otub-1 (Ubiquitin thioesterase otubain-like), Caenorhabditis elegans

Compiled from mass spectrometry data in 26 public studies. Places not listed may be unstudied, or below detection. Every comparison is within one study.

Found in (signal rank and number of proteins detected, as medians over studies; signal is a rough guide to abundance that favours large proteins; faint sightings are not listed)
- embryo — rank 610 of 1900 (1 study)
- whole worm — rank 550 of 1400 (1 study)
- L4 larva — rank 1300 of 6000 (1 study)
- whole animal — rank 1700 of 5000 (3 studies, 1200 to 3400)
- larva — rank 1700 of 3300 (1 study)
- adult worm — rank 1300 of 2100 (1 study)
- intestine — rank 1400 of 2100 (1 study)
- whole organism — rank 2100 of 4500 (5 studies, 1400 to 2600)
- young adult — rank 2300 of 5200 (2 studies, 1700 to 2800)
- dauer larva — rank 1800 of 3100 (1 study)
- whole body — rank 2300 of 5100 (8 studies, middle half 1200 to 2600)
- gonad — rank 1700 of 2500 (1 study)
- gravid adult — rank 2100 of 3400 (1 study)

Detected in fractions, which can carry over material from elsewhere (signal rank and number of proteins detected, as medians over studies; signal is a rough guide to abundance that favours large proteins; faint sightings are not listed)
- L4 larva, mitochondria — rank 1300 of 5900 (1 study)

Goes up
- adult day 5 vs adult day 1 — single whole adult Caenorhabditis elegans worms — 1.5x (n=11)
- day 5 vs day 1 of adulthood, wild type — whole adult C. elegans worms — 2.1x (n=4)
- day 15 vs day 1 of adulthood, wild type — whole adult C. elegans worms — 2.1x (n=4)

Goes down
- adult day 10 vs adult day 1 — single whole adult Caenorhabditis elegans worms — quantified only in Day 1 (n=10)
- adult day 10 vs adult day 5 — single whole adult Caenorhabditis elegans worms — quantified only in Day 5 (n=10)

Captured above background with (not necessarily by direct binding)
- Sip1 pull-down vs pre-immune serum control, at 20 °C — antiserum co-immunoprecipitations from lysate of mixed-stage Caenorhabditis elegans worms — quantified only in Sip1 20 °C (n=3)
- Hsp16.2 pull-down vs pre-immune serum control, at 20 °C — antiserum co-immunoprecipitations from lysate of mixed-stage Caenorhabditis elegans worms — quantified only in Hsp16.2 20 °C (n=3)
- UNC-45-miniTurbo proximity labelling vs UNC-45-FLAG negative control — streptavidin pull-downs from young adult Caenorhabditis elegans with transgenes expressed in body wall muscle — quantified only in UNC-45 miniTurbo (n=5)